**BSK6 (Serine/threonine-protein kinase BSK6), Arabidopsis thaliana**

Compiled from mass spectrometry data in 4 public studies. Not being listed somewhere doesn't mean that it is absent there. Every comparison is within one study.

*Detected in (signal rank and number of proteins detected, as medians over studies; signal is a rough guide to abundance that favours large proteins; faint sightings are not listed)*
  root [rank 2600 of 7800 (2 studies, 2200 to 3000)]

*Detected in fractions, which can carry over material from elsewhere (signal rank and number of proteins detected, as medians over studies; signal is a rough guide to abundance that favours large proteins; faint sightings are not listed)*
  cultured cells, clathrin-coated vesicles [rank 170 of 3400 (1 study)]

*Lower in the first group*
  nitrogen starvation vs control with nitrogen — Arabidopsis thaliana Col-0 plants — 1.7-fold (n=4)